Title: Lrrn4cl Protein Lrrn4cl, Rattus norvegicus

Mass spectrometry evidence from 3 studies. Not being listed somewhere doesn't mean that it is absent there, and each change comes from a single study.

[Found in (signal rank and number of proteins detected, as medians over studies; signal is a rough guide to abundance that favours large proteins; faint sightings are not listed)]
• biotube graft	rank 1000 of 1600 (1 study)

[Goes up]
• hippocampus of 8.5-month-old male rats | NHE6 knockout vs wild type | 2.2× (n=7)
• membrane-enriched fraction of rat L6 myoblast cell line differentiated into myotubes | 1 day of differentiation vs undifferentiated myoblasts | 1.3× (n=3)
• membrane-enriched fraction of rat L6 myoblast cell line differentiated into myotubes | 3 days of differentiation vs undifferentiated myoblasts | 1.6× (n=3)
• membrane-enriched fraction of rat L6 myoblast cell line differentiated into myotubes | 7-day myotubes vs undifferentiated myoblasts | 2.6× (n=3)